# Cyp4a3 Cytochrome P450, family 4, subfamily a, polypeptide 3 in Rattus norvegicus [D3ZHZ6]

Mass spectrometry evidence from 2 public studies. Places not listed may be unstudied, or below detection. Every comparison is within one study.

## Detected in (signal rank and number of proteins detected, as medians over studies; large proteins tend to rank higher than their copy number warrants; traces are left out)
* kidney — rank 590 of 3800 (2 studies, 180 to 1000)
* lung — rank 1800 of 5100 (1 study)

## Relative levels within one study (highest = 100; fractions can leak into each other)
* kidney 100, lung 5

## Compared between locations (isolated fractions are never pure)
* kidney vs liver — Rattus norvegicus — 1.8x lower (n=3)
* lung vs kidney — Rattus norvegicus — 21x lower (n=4)
* testis vs liver — Rattus norvegicus — quantified only in liver (n=3)